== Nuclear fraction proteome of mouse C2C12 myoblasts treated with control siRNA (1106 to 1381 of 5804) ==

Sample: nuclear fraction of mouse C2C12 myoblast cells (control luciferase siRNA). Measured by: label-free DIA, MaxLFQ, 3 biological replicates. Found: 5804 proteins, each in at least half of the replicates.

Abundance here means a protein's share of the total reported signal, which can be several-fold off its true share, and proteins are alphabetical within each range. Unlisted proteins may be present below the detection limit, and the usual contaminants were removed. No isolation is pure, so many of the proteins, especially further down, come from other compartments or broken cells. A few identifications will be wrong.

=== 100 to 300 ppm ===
Acat1 (Acetyl-CoA acetyltransferase, mitochondrial) [Q8QZT1]: known location: mitochondrion; Acbd5 (Acyl-CoA-binding domain-containing protein 5) [Q5XG73]: known location: peroxisome; Add1 (Alpha-adducin) [Q9QYC0]: known location: cytoplasm and cytoskeleton; Adrm1 (Proteasomal ubiquitin receptor ADRM1) [Q9JKV1]: known location: cytoplasm and nucleus; Afg3l2 (Mitochondrial inner membrane m-AAA protease component AFG3L2) [Q8JZQ2]: known location: mitochondrion; Ahcy (Adenosylhomocysteinase) [P50247]: known location: cytoplasm and melanosome; Ano10 (Anoctamin-10) [Q8BH79]: known location: cell membrane; Anxa5 (Annexin A5) [P48036]; Ap2s1 (AP-2 complex subunit sigma) [P62743]: known location: cell membrane and membrane; Aqp5 (Aquaporin-5) [Q9WTY4]: known location: apical cell membrane and cell membrane; Arf1 (ADP-ribosylation factor 1) [P84078]: known location: Golgi and synapse; Arid1b (AT-rich interactive domain-containing protein 1B) [E9Q4N7]: known location: nucleus; Arid2 (AT-rich interactive domain-containing protein 2) [E9Q7E2]: known location: nucleus; Armc10 (Armadillo repeat-containing protein 10) [Q9D0L7]: known location: endoplasmic reticulum and mitochondrion; Armcx1 (Armadillo repeat-containing X-linked protein 1) [Q9CX83]: known location: mitochondrion; Arpc3 (Actin-related protein 2/3 complex subunit 3) [Q9JM76]: known location: cytoplasm and cytoskeleton; Atp13a1 (Endoplasmic reticulum transmembrane helix translocase) [Q9EPE9]: known location: endoplasmic reticulum; Atp1b3 (Sodium/potassium-transporting ATPase subunit beta-3) [P97370]: known location: apical cell membrane and basolateral cell membrane; Atp5mf (ATP synthase F(0) complex subunit f, mitochondrial) [P56135]: known location: mitochondrion; Atp6v1c1 (V-type proton ATPase subunit C 1) [Q9Z1G3]: known location: cytoplasmic vesicle and secretory vesicle.
Atp6v1e1 (V-type proton ATPase subunit E 1) [P50518]: known location: apical cell membrane and cytoplasmic vesicle; Bcas2 (Pre-mRNA-splicing factor SPF27) [Q9D287]: known location: nucleus and nucleolus; Brix1 (Ribosome biogenesis protein BRX1 homolog) [Q9DCA5]: known location: nucleus and nucleolus; Brms1l (Breast cancer metastasis-suppressor 1-like protein) [Q3U1T3]: known location: nucleus; Bsg (Basigin) [P18572]: known location: cell membrane and photoreceptor inner segment; Caap1 (Caspase activity and apoptosis inhibitor 1) [Q8VDY9]; Cand1 (Cullin-associated NEDD8-dissociated protein 1) [Q6ZQ38]: known location: cytoplasm and nucleus; Capg (Macrophage-capping protein) [P24452]: known location: nucleus and cytoplasm; Card19 (Caspase recruitment domain-containing protein 19) [Q9D1I2]: known location: endoplasmic reticulum and mitochondrion; Cbx8 (Chromobox protein homolog 8) [Q9QXV1]: known location: nucleus and chromosome; Ccdc71 (Coiled-coil domain-containing protein 71) [Q8VEG0]; Cd9 (CD9 antigen) [P40240]: known location: cell membrane and membrane; Cdca7l (Cell division cycle-associated 7-like protein) [Q922M5]: known location: cytoplasm and nucleus; Cdca8 (Borealin) [Q8BHX3]: known location: nucleus and nucleolus; Cdk13 (Cyclin-dependent kinase 13) [Q69ZA1]: known location: nucleus; Cdkn2aip (CDKN2A-interacting protein) [Q8BI72]: known location: nucleus and nucleoplasm; Cfap20 (Cilia- and flagella-associated protein 20) [Q8BTU1]: known location: nucleus and cytoplasm; Cherp (Calcium homeostasis endoplasmic reticulum protein) [Q8CGZ0]: known location: cytoplasm and perinuclear region; Clic1 (Chloride intracellular channel protein 1) [Q9Z1Q5]: known location: nucleus and cytoplasm; Clip1 (CAP-Gly domain-containing linker protein 1) [Q922J3]: known location: cytoplasm and cytoskeleton.
Colgalt1 (Procollagen galactosyltransferase 1) [Q8K297]: known location: endoplasmic reticulum; Copa (Coatomer subunit alpha) [Q8CIE6]: known location: cytoplasm and Golgi; Cox5b (Cytochrome c oxidase subunit 5B, mitochondrial) [P19536]: known location: mitochondrion; Cpsf6 (Cleavage and polyadenylation specificity factor subunit 6) [Q6NVF9]: known location: nucleus and nucleoplasm; Crnkl1 (Crooked neck-like protein 1) [P63154]: known location: nucleus; Cs (Citrate synthase, mitochondrial) [Q9CZU6]: known location: mitochondrion; Csde1 (Cold shock domain-containing protein E1) [Q91W50]: known location: cytoplasm and stress granule; Csnk1e (Casein kinase I isoform epsilon) [Q9JMK2]: known location: cytoplasm and nucleus; Csrp1 (Cysteine and glycine-rich protein 1) [P97315]: known location: nucleus; Ctnna1 (Catenin alpha-1) [P26231]: known location: cytoplasm and cytoskeleton; Ctsd (Cathepsin D) [P18242]: known location: lysosome and melanosome; Cwc15 (Spliceosome-associated protein CWC15 homolog) [Q9JHS9]: known location: nucleus; Dab2 (Disabled homolog 2) [P98078]: known location: cytoplasmic vesicle and clathrin-coated vesicle membrane; Dad1 (Dolichyl-diphosphooligosaccharide--protein glycosyltransferase subunit DAD1) [P61804]: known location: endoplasmic reticulum; Dapk3 (Death-associated protein kinase 3) [O54784]: known location: nucleus and pml body; Dars1 (Aspartate--tRNA ligase, cytoplasmic) [Q922B2]: known location: cytoplasm; Dclk1 (Serine/threonine-protein kinase DCLK1) [Q9JLM8]; Dctn4 (Dynactin subunit 4) [Q8CBY8]: known location: cytoplasm and cytoskeleton; Ddias (DNA damage-induced apoptosis suppressor protein) [Q6NZG4]: known location: cytoplasm and nucleus; Ddx41 (Probable ATP-dependent RNA helicase DDX41) [Q91VN6]: known location: nucleus and cytoplasm.
Dhx34 (Probable ATP-dependent RNA helicase DHX34) [Q9DBV3]; Dlg1 (Disks large homolog 1) [Q811D0]: known location: cell membrane and basolateral cell membrane; Dnaja1 (DnaJ homolog subfamily A member 1) [P63037]: known location: membrane and cytoplasm; Dnajc10 (DnaJ homolog subfamily C member 10) [Q9DC23]: known location: endoplasmic reticulum; Dnajc9 (DnaJ homolog subfamily C member 9) [Q91WN1]: known location: nucleus and cytoplasm; Dnmt1 (DNA (cytosine-5)-methyltransferase 1) [P13864]: known location: nucleus and cytoplasm; Dst (Dystonin) [Q91ZU6]: known location: cytoplasm and cytoskeleton; Dync1i2 (Cytoplasmic dynein 1 intermediate chain 2) [O88487]: known location: cytoplasm and cytoskeleton; E0CYV9 (Uncharacterized protein C4orf54 homolog); Ebna1bp2 (Probable rRNA-processing protein EBP2) [Q9D903]: known location: nucleus and nucleolus; Eed (Polycomb protein EED) [Q921E6]: known location: nucleus and chromosome; Efr3a (Protein EFR3 homolog A) [Q8BG67]: known location: cell membrane and cytoplasm; Eif3d (Eukaryotic translation initiation factor 3 subunit D) [O70194]: known location: cytoplasm; Eif3m (Eukaryotic translation initiation factor 3 subunit M) [Q99JX4]: known location: cytoplasm; Eif5a (Eukaryotic translation initiation factor 5A-1) [P63242]: known location: cytoplasm and nucleus; Eloc (Elongin-C) [P83940]: known location: nucleus; Emc1 (ER membrane protein complex subunit 1) [Q8C7X2]: known location: endoplasmic reticulum; Emc3 (ER membrane protein complex subunit 3) [Q99KI3]: known location: endoplasmic reticulum; Ep400 (E1A-binding protein p400) [Q8CHI8]: known location: nucleus; Epb41l2 (Band 4.1-like protein 2) [O70318]: known location: cytoplasm and cytoskeleton.
Eps15l1 (Epidermal growth factor receptor substrate 15-like 1) [Q60902]: known location: cell membrane and nucleus; Esd (S-formylglutathione hydrolase) [Q9R0P3]: known location: cytoplasm and cytoplasmic vesicle; Esyt1 (Extended synaptotagmin-1) [Q3U7R1]: known location: endoplasmic reticulum and cell membrane; Ewsr1 (RNA-binding protein EWS) [Q61545]: known location: nucleus and cytoplasm; Exosc1 (Exosome complex component CSL4) [Q9DAA6]: known location: nucleus and nucleolus; Exosc2 (Exosome complex component RRP4) [Q8VBV3]: known location: cytoplasm and nucleus; Exosc6 (Exosome complex component MTR3) [Q8BTW3]: known location: cytoplasm and nucleus; Exosc9 (Exosome complex component RRP45) [Q9JHI7]: known location: cytoplasm and nucleus; Extl2 (Exostosin-like 2) [Q9ES89]: known location: endoplasmic reticulum; Flii (Protein flightless-1 homolog) [Q9JJ28]: known location: nucleus and cytoplasm; Get3 (ATPase GET3) [O54984]: known location: cytoplasm and endoplasmic reticulum; Gmfb (Glia maturation factor beta) [Q9CQI3]; Golga7 (Golgin subfamily A member 7) [Q91W53]: known location: Golgi; Golim4 (Golgi integral membrane protein 4) [Q8BXA1]: known location: Golgi and endosome membrane; Got2 (Aspartate aminotransferase, mitochondrial) [P05202]: known location: mitochondrion and cell membrane; Grwd1 (Glutamate-rich WD repeat-containing protein 1) [Q810D6]: known location: nucleus and nucleolus; Gse1 (Genetic suppressor element 1) [Q3U3C9]; Gtf3c1 (General transcription factor 3C polypeptide 1) [Q8K284]: known location: nucleus; Gtf3c3 (General transcription factor IIIC, polypeptide 3) [Q3TMP1]; Gtf3c5 (General transcription factor 3C polypeptide 5) [Q8R2T8]: known location: nucleus.
H1f10 (H1 histone family, member X) [Q80ZM5]; Hm13 (Signal peptide peptidase) [Q9D8V0]: known location: endoplasmic reticulum and membrane; Hmga2 (High mobility group protein HMGI-C) [P52927]: known location: nucleus; Hmgn5 (High mobility group nucleosome-binding domain-containing protein 5) [Q9JL35]: known location: nucleus; Hnrnph3 (Heterogeneous nuclear ribonucleoprotein H3) [D3YWT1]; Hnrnpul1 (Heterogeneous nuclear ribonucleoprotein U-like protein 1) [Q8VDM6]: known location: nucleus; Hsd17b12 (Very-long-chain 3-oxoacyl-CoA reductase) [O70503]: known location: endoplasmic reticulum; Hspa4l (Heat shock 70 kDa protein 4L) [P48722]: known location: cytoplasm and nucleus; Hspe1 (10 kDa heat shock protein, mitochondrial) [Q64433]: known location: mitochondrion; Hsph1 (Heat shock protein 105 kDa) [Q61699]: known location: cytoplasm and nucleus; Ift56 (Intraflagellar transport protein 56) [Q8BS45]: known location: cell projection and cilium; Igf2bp2 (Insulin-like growth factor 2 mRNA-binding protein 2) [Q5SF07]: known location: nucleus and cytoplasm; Isg20l2 (Interferon-stimulated 20 kDa exonuclease-like 2) [Q3U1G5]: known location: nucleus and nucleolus; Isy1 (Pre-mRNA-splicing factor ISY1 homolog) [Q69ZQ2]: known location: nucleus; Junb (Transcription factor JunB) [P09450]: known location: nucleus; Kank2 (KN motif and ankyrin repeat domain-containing protein 2) [Q8BX02]: known location: cytoplasm and mitochondrion; Kansl2 (KAT8 regulatory NSL complex subunit 2) [Q8BQR4]: known location: nucleus and mitochondrion; Kansl3 (KAT8 regulatory NSL complex subunit 3) [A2RSY1]: known location: nucleus and mitochondrion; Kat5 (Histone acetyltransferase KAT5) [Q8CHK4]: known location: nucleus and chromosome; Kat7 (Histone acetyltransferase KAT7) [Q5SVQ0]: known location: nucleus and chromosome.
Kif14 (Kinesin-like protein KIF14) [L0N7N1]: known location: nucleus and cytoplasm; Kif1b (Kinesin-like protein KIF1B) [Q60575]: known location: cytoplasm and cytoskeleton; Kif1c (Kinesin-like protein KIF1C) [O35071]: known location: cytoplasm and cytoskeleton; Kifc1 (Kinesin-like protein KIFC1) [Q9QWT9]: known location: nucleus and cytoplasm; Kpna1 (Importin subunit alpha-5) [Q60960]: known location: cytoplasm and nucleus; L3mbtl3 (Lethal(3)malignant brain tumor-like protein 3) [Q8BLB7]: known location: nucleus; Lamp2 (Lysosome-associated membrane glycoprotein 2) [P17047]: known location: lysosome and endosome membrane; Lars1 (Leucine--tRNA ligase, cytoplasmic) [Q8BMJ2]: known location: cytoplasm; Lemd3 (Inner nuclear membrane protein Man1) [Q9WU40]: known location: nucleus; Leo1 (RNA polymerase-associated protein LEO1) [Q5XJE5]: known location: nucleus; Lsm7 (U6 snRNA-associated Sm-like protein LSm7) [Q9CQQ8]: known location: nucleus; Luc7l2 (Putative RNA-binding protein Luc7-like 2) [Q7TNC4]: known location: nucleus and nucleoplasm; Macf1 (Microtubule-actin cross-linking factor 1, isoforms 1/2/3/4) [Q9QXZ0]: known location: cytoplasm and cytoskeleton; Magt1 (Dolichyl-diphosphooligosaccharide--protein glycosyltransferase subunit MAGT1) [Q9CQY5]: known location: cell membrane and endoplasmic reticulum; Mak16 (Protein MAK16 homolog) [Q8BGS0]: known location: nucleus and nucleolus; Map6 (Microtubule-associated protein 6) [Q7TSJ2]: known location: cytoplasm and cytoskeleton; Mapk1 (Mitogen-activated protein kinase 1) [P63085]: known location: cytoplasm and cytoskeleton; Mau2 (MAU2 chromatid cohesion factor homolog) [Q9D2X5]: known location: nucleus and nucleoplasm; Mbnl3 (Muscleblind-like protein 3) [Q8R003]: known location: nucleus and cytoplasm; Mcm3ap (Germinal-center associated nuclear protein) [Q9WUU9]: known location: cytoplasm and nucleus.
Mcm6 (DNA replication licensing factor MCM6) [P97311]: known location: nucleus and chromosome; Mcm7 (DNA replication licensing factor MCM7) [Q61881]: known location: nucleus and chromosome; Med14 (Mediator of RNA polymerase II transcription subunit 14) [A2ABV5]: known location: nucleus; Med15 (Mediator of RNA polymerase II transcription subunit 15) [Q924H2]: known location: cytoplasm and nucleus; Med27 (Mediator of RNA polymerase II transcription subunit 27) [Q9DB40]: known location: nucleus; Metap1 (Methionine aminopeptidase 1) [Q8BP48]: known location: cytoplasm; Mfap1a (Microfibrillar-associated protein 1A) [C0HKD8]: known location: nucleus; Mgst2 (Microsomal glutathione S-transferase 2) [A2RST1]: known location: endoplasmic reticulum and microsome membrane; Mgst3 (Glutathione S-transferase 3, mitochondrial) [Q9CPU4]: known location: mitochondrion; Mier1 (Mesoderm induction early response protein 1) [Q5UAK0]: known location: nucleus; Mmp14 (Matrix metalloproteinase-14) [P53690]: known location: cell membrane and melanosome; Mpc2 (Mitochondrial pyruvate carrier 2) [Q9D023]: known location: mitochondrion; Mpv17 (Mitochondrial inner membrane protein Mpv17) [P19258]: known location: mitochondrion; Mrgbp (MRG/MORF4L-binding protein) [Q9DAT2]: known location: nucleus; Mtarc2 (Mitochondrial amidoxime reducing component 2) [Q922Q1]: known location: mitochondrion and peroxisome; Mtf2 (Metal-response element-binding transcription factor 2) [Q02395]: known location: nucleus; Mtx2 (Metaxin-2) [O88441]: known location: mitochondrion; Myo18a (Unconventional myosin-XVIIIa) [Q9JMH9]: known location: Golgi and cytoplasm; Myof (Myoferlin) [Q69ZN7]: known location: cell membrane and nucleus; Ncapd2 (Condensin complex subunit 1) [Q8K2Z4]: known location: nucleus and cytoplasm.
Ncapd3 (Condensin-2 complex subunit D3) [Q6ZQK0]: known location: nucleus; Ncbp3 (Nuclear cap-binding protein subunit 3) [Q8BZR9]: known location: nucleus and cytoplasm; Ndufb5 (NADH dehydrogenase [ubiquinone] 1 beta subcomplex subunit 5, mitochondrial) [Q9CQH3]: known location: mitochondrion; Ndufb9 (NADH dehydrogenase [ubiquinone] 1 beta subcomplex subunit 9) [Q9CQJ8]: known location: mitochondrion; Ndufs5 (NADH dehydrogenase [ubiquinone] iron-sulfur protein 5) [Q99LY9]: known location: mitochondrion; Nepro (Nucleolus and neural progenitor protein) [Q8R2U2]: known location: nucleus and nucleolus; Nfyc (Nuclear transcription factor Y subunit gamma) [P70353]: known location: nucleus; Nme2 (Nucleoside diphosphate kinase B) [Q01768]: known location: cytoplasm and cell projection; Nol12 (Nucleolar protein 12) [Q8BG17]: known location: nucleus and nucleolus; Nop14 (Nucleolar protein 14) [Q8R3N1]: known location: nucleus and nucleolus; Nup58 (Nucleoporin p58/p45) [Q8R332]: known location: nucleus and nuclear pore complex; Nxt1 (NTF2-related export protein 1) [Q9QZV9]: known location: nucleus and cytoplasm; Orc2 (Origin recognition complex subunit 2) [Q60862]: known location: nucleus; Oxa1l (Mitochondrial inner membrane protein OXA1L) [Q8BGA9]: known location: mitochondrion; Pabpc4 (Polyadenylate-binding protein) [Q6PHQ9]; Pdcd11 (Protein RRP5 homolog) [Q6NS46]: known location: nucleus and nucleolus; Pdia6 (Protein disulfide-isomerase A6) [Q922R8]: known location: endoplasmic reticulum and cell membrane; Pdlim7 (PDZ and LIM domain protein 7) [Q3TJD7]: known location: cytoplasm and cytoskeleton; Pex14 (Peroxisomal membrane protein PEX14) [Q9R0A0]: known location: peroxisome; Phf3 (PHD finger protein 3) [B2RQG2].
Phgdh (D-3-phosphoglycerate dehydrogenase) [Q61753]; Plod3 (Multifunctional procollagen lysine hydroxylase and glycosyltransferase LH3) [Q9R0E1]: known location: rough endoplasmic reticulum and endoplasmic reticulum; Polr1a (DNA-directed RNA polymerase I subunit RPA1) [O35134]: known location: nucleus and nucleolus; Polr1b (DNA-directed RNA polymerase I subunit RPA2) [P70700]: known location: nucleus and nucleolus; Polr2g (DNA-directed RNA polymerase II subunit RPB7) [P62488]: known location: nucleus; Pop4 (Ribonuclease P protein subunit p29) [Q9CR08]: known location: nucleus and nucleolus; Por (NADPH--cytochrome P450 reductase) [P37040]: known location: endoplasmic reticulum; Ppic (Peptidyl-prolyl cis-trans isomerase C) [P30412]: known location: cytoplasm; Ppig (Peptidyl-prolyl cis-trans isomerase G) [A2AR02]: known location: nucleus; Ppp2ca (Serine/threonine-protein phosphatase 2A catalytic subunit alpha isoform) [P63330]: known location: cytoplasm and nucleus; Ppp2r5c (Serine/threonine-protein phosphatase 2A 56 kDa regulatory subunit gamma isoform) [Q60996]: known location: nucleus and chromosome; Prdm2 (PR domain-containing 2, with ZNF domain) [A2A7B5]; Prkaca (cAMP-dependent protein kinase catalytic subunit alpha) [P05132]: known location: cytoplasm and cell membrane; Prmt5 (Protein arginine N-methyltransferase 5) [Q8CIG8]: known location: cytoplasm and nucleus; Psmd5 (26S proteasome non-ATPase regulatory subunit 5) [Q8BJY1]; Pwp1 (Periodic tryptophan protein 1 homolog) [Q99LL5]: known location: nucleus and nucleolus; Pwp2 (Periodic tryptophan protein 2 homolog) [Q8BU03]: known location: nucleus and nucleolus; Rab18 (Ras-related protein Rab-18) [P35293]: known location: endoplasmic reticulum and Golgi; Ranbp10 (Ran-binding protein 10) [Q6VN19]: known location: cytoplasm and nucleus; Rars1 (Arginine--tRNA ligase, cytoplasmic) [Q9D0I9]: known location: cytoplasm and cytosol.
Rbbp6 (E3 ubiquitin-protein ligase RBBP6) [P97868]: known location: nucleus and nucleolus; Rbm5 (RNA-binding protein 5) [Q91YE7]: known location: nucleus; Rcc2 (Protein RCC2) [Q8BK67]: known location: nucleus and nucleolus; Rmdn2 (Regulator of microtubule dynamics protein 2) [Q8BSE0]: known location: membrane and cytoplasm; Rmnd5a (E3 ubiquitin-protein ligase RMND5A) [Q80YQ8]: known location: nucleus and nucleoplasm; Rnf2 (E3 ubiquitin-protein ligase RING2) [Q9CQJ4]: known location: nucleus and cytoplasm; Rprd1b (Regulation of nuclear pre-mRNA domain-containing protein 1B) [Q9CSU0]: known location: nucleus; Rps28 (Small ribosomal subunit protein eS28) [P62858]: known location: cytoplasm and cytosol; Rrp9 (U3 small nucleolar RNA-interacting protein 2) [Q91WM3]: known location: nucleus and nucleolus; RTRAF (RNA transcription, translation and transport factor protein) [Q9CQE8]: known location: nucleus and cytoplasm; S100a11 (Protein S100-A11) [P50543]: known location: cytoplasm and nucleus; Sart3 (Spliceosome associated factor 3, U4/U6 recycling protein) [Q9JLI8]: known location: nucleus and nucleoplasm; Scfd1 (Sec1 family domain-containing protein 1) [Q8BRF7]: known location: cytoplasm and endoplasmic reticulum; Set (Protein SET) [Q9EQU5]: known location: cytoplasm and cytosol; Setd2 (Histone-lysine N-methyltransferase SETD2) [E9Q5F9]: known location: nucleus and chromosome; Setdb1 (Histone-lysine N-methyltransferase SETDB1) [O88974]: known location: nucleus and chromosome; Sf1 (Splicing factor 1) [Q64213]: known location: nucleus; Sf3b4 (Splicing factor 3B subunit 4) [Q8QZY9]: known location: nucleus; Sf3b6 (Splicing factor 3B subunit 6) [P59708]: known location: nucleus; Sgcd (Delta-sarcoglycan) [P82347]: known location: cell membrane and sarcolemma.
Sipa1l1 (Signal-induced proliferation-associated 1-like protein 1) [Q8C0T5]: known location: cytoplasm and cytoskeleton; Slc25a10 (Mitochondrial dicarboxylate carrier) [Q9QZD8]: known location: mitochondrion; Slc29a1 (Equilibrative nucleoside transporter 1) [Q9JIM1]: known location: basolateral cell membrane and apical cell membrane; Snip1 (Smad nuclear-interacting protein 1) [Q8BIZ6]: known location: nucleus; Snu13 (NHP2-like protein 1) [Q9D0T1]: known location: nucleus and nucleolus; Snx9 (Sorting nexin-9) [Q91VH2]: known location: cytoplasmic vesicle membrane and cell membrane; Son (Protein SON) [Q9QX47]: known location: nucleus; Spcs2 (Signal peptidase complex subunit 2) [Q9CYN2]: known location: endoplasmic reticulum; St13 (Hsc70-interacting protein) [Q99L47]: known location: cytoplasm; Stt3a (Dolichyl-diphosphooligosaccharide--protein glycosyltransferase subunit STT3A) [P46978]: known location: endoplasmic reticulum; Supt6h (Transcription elongation factor SPT6) [Q62383]: known location: nucleus; Syf2 (Pre-mRNA-splicing factor SYF2) [Q9D198]: known location: nucleus; Syne3 (Nesprin-3) [Q4FZC9]: known location: nucleus and rough endoplasmic reticulum; Tcirg1 (V-type proton ATPase subunit a) [Q9JHF5]; Thoc2 (THO complex subunit 2) [B1AZI6]: known location: nucleus and cytoplasm; Thoc6 (THO complex subunit 6 homolog) [Q5U4D9]: known location: nucleus; Tjp1 (Tight junction protein 1) [P39447]: known location: cell membrane and cell junction; Tm9sf3 (Transmembrane 9 superfamily member 3) [Q9ET30]: known location: membrane; Tmed7 (Transmembrane p24-trafficking protein 7) [D3YZZ5]; Tmem237 (Transmembrane protein 237) [Q3V0J1]: known location: membrane and cell projection.
Tmod3 (Tropomodulin-3) [Q9JHJ0]: known location: cytoplasm and cytoskeleton; Tnks1bp1 (182 kDa tankyrase-1-binding protein) [P58871]: known location: nucleus and cytoplasm; Tnpo1 (Transportin-1) [Q8BFY9]: known location: cytoplasm and nucleus; Tns1 (Tensin-1) [E9Q0S6]: known location: cell surface and cell junction; Tox4 (TOX high mobility group box family member 4) [Q8BU11]: known location: nucleus and chromosome; Tp53bp1 (TP53-binding protein 1) [P70399]: known location: nucleus and chromosome; Ubac2 (Ubiquitin-associated domain-containing protein 2) [Q8R1K1]: known location: endoplasmic reticulum; Ubtd1 (Ubiquitin domain-containing protein 1) [Q91WB7]; Ufd1 (Ubiquitin recognition factor in ER-associated degradation protein 1) [P70362]: known location: nucleus and cytoplasm; Ufl1 (E3 UFM1-protein ligase 1) [Q8CCJ3]: known location: endoplasmic reticulum and cytoplasm; Ugdh (UDP-glucose 6-dehydrogenase) [O70475]; Uggt1 (UDP-glucose:glycoprotein glucosyltransferase 1) [Q6P5E4]: known location: endoplasmic reticulum; Upf1 (Regulator of nonsense transcripts 1) [Q9EPU0]: known location: cytoplasm and p-body; Usp5 (Ubiquitin carboxyl-terminal hydrolase 5) [P56399]: known location: cytoplasm and stress granule; Usp7 (Ubiquitin carboxyl-terminal hydrolase 7) [Q6A4J8]: known location: nucleus and cytoplasm; Utp11 (Probable U3 small nucleolar RNA-associated protein 11) [Q9CZJ1]: known location: nucleus and nucleolus; Utp15 (U3 small nucleolar RNA-associated protein 15 homolog) [Q8C7V3]: known location: nucleus and nucleolus; Utrn (Utrophin) [E9Q6R7]; Vars1 (Valine--tRNA ligase) [Q9Z1Q9]; Vat1 (Synaptic vesicle membrane protein VAT-1 homolog) [Q62465]: known location: cytoplasm and mitochondrion.
Vps29 (Vacuolar protein sorting-associated protein 29) [Q9QZ88]: known location: cytoplasm and membrane; Wdr12 (Ribosome biogenesis protein WDR12) [Q9JJA4]: known location: nucleus and nucleolus; Xpo1 (Exportin-1) [Q6P5F9]: known location: cytoplasm and nucleus; Ypel5 (Protein yippee-like 5) [P62700]: known location: nucleus and cytoplasm; Ywhab (14-3-3 protein beta/alpha) [Q9CQV8]: known location: cytoplasm and melanosome; Ywhag (14-3-3 protein gamma) [P61982]: known location: cytoplasm and cytosol; Ywhah (14-3-3 protein eta) [P68510]: known location: cytoplasm; Zdhhc13 (Palmitoyltransferase ZDHHC13) [Q9CWU2]: known location: Golgi and cytoplasmic vesicle membrane; Zeb2 (Zinc finger E-box-binding homeobox 2) [Q9R0G7]: known location: nucleus and chromosome; Zfhx4 (Zinc finger homeobox protein 4) [Q9JJN2]: known location: nucleus; Zfp266 (Zinc finger protein 266) [E9Q2S7]; Zfp292 (Zinc finger protein 292) [Q9Z2U2]: known location: nucleus; Zfr (Zinc finger RNA-binding protein) [O88532]: known location: nucleus and cytoplasm; Znf516 (Zinc finger protein 516) [Q7TSH3]: known location: nucleus; Znf740 (Zinc finger protein 740) [Q6NZQ6]: known location: nucleus; Znhit6 (Box C/D snoRNA protein 1) [Q3UFB2].